== Apoptosis inhibitor 5 (API5), Equus caballus [A0A5F5PLI6] ==

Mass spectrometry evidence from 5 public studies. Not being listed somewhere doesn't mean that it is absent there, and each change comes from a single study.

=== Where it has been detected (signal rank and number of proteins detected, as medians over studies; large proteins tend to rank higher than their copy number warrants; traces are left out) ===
  superficial digital flexor tendon	rank 590 of 4600 (1 study)
  common digital extensor tendon	rank 570 of 3800 (1 study)
  deep digital flexor tendon	rank 680 of 3900 (1 study)
  endometrium	rank 570 of 2000 (1 study)
  myofibroblasts	rank 900 of 3200 (1 study)
  articular cartilage	rank 1300 of 3000 (1 study)
  right ventricle	rank 2200 of 4600 (1 study)
  right atrium	rank 2400 of 4800 (1 study)
  left ventricle	rank 2400 of 4500 (1 study)
  left atrium	rank 2500 of 4500 (1 study)